Title: C4B63_3g1101 (Putative mitochondrial processing peptidase, beta subunit), Trypanosoma cruzi [A0A2V2W2S1]

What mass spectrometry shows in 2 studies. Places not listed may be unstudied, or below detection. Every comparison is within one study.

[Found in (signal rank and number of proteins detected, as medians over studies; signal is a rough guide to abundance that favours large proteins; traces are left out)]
- cultured cells (Trypanosoma cruzi with Rattus norvegicus) — rank 130 of 3100 (1 study)
- cultured cells — rank 200 of 3200 (1 study)

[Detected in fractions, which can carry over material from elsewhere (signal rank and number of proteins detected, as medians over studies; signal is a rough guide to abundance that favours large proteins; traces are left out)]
- cultured cells, soluble fraction — rank 120 of 2000 (1 study)

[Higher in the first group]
- Trypanosoma cruzi Sylvio X10 metacyclic trypomastigotes purified from culture vs Trypanosoma cruzi Sylvio X10 epimastigotes from axenic culture; metacyclic trypomastigotes vs epimastigotes: 1.8× (n=4)
- Trypanosoma cruzi Sylvio X10 amastigotes purified from infected H9-C2 cardiomyocyte cultures vs Trypanosoma cruzi Sylvio X10 epimastigotes from axenic culture; amastigotes vs epimastigotes: 1.4× (n=4)